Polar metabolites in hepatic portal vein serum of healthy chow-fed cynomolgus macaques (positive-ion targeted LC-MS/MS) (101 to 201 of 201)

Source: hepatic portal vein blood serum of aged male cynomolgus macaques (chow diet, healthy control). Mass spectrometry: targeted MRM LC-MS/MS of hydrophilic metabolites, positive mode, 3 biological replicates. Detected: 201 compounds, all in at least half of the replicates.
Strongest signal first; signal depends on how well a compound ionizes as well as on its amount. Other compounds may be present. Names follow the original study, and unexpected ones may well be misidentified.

Aldosterone
Indole-5-carboxylic acid
3-Hydroxyhippuric acid
S-Methyl thioacetate
Lumichrome
Ala-Lys
Lithocholic acid
Dodecanedioic acid
N-Acetylglutamine
Choline
N-Acetylphenylalanine
2-Aminoadipic acid
N-Methylglutamic acid
Sebacic acid
Thymine
Succinic acid
CAR 4:0;DC
3'-AMP
5-Hydroxyindoleacetic acid
Isoguanine
Trigonelline
Methionine sulfoxide
3-Methoxytyramine
3-Methylindole
Uridine
trans-3-Indoleacrylic acid
15(S)-HETE
CAR 5:1
delta-Hexalactone
3-(Methylthio)-1-propanol
Norepinephrine
Homoarginine
Nicotinic acid
Estrone
N-Acetylaspartic acid
Cystathionine
3-Hydroxyphenylacetic acid
CAR 22:2
5-Aminosalicylic acid
CAR 14:2
3-Hydroxykynurenine
PC 8:0_8:0
Homocitrulline
N1-Acetylspermine
Stearidonic acid
MG 18:2
Xanthurenic acid
Dihydrouracil
CAR 13:1
Glycerophosphocholine
CAR 11:1
Anisic acid
Guanidoacetic acid
Beta-murine
Tryptophanamide
5-Aminovaleric acid
Creatine phosphate
Thiamine
Pterin
Glycylvaline
2-Phenylacetamide
2'-Deoxyinosine
Methyl indole-3-acetate
LPE 16:1
Mannitol
Butylamine
N-Acetyltyrosine
N-Methyl-D-aspartic acid
7-Methylxanthine
Benzyl cinnamate
Ubiquinone-1
2,4-Dihydroxypteridine
N-alpha-Acetylarginine
Caryophyllene
Homocysteine
11-cis-Retinol
CAR 10:0
Hexyl butyrate
N-Acetylglucosamine or N-Acetylmannosamine
12-Hydroxydodecanoic acid
Biopterin
CAR 9:0;DC
MG 20:4
CAR 15:1;DC
CAR 15:0;DC
CAR 14:0;OH
Triiodothyronine
MG 20:5
4-Aminophenol
1-Methylhistamine
CAR 12:1
Retinol
CAR 12:0;OH
Pantothenol
Methyl jasmonate
Biliverdin
CAR 11:0
Isobutyl decanoate: seen in 2 of 3
CAR 14:2;OH
CAR 18:2;O
CAR 17:1;DC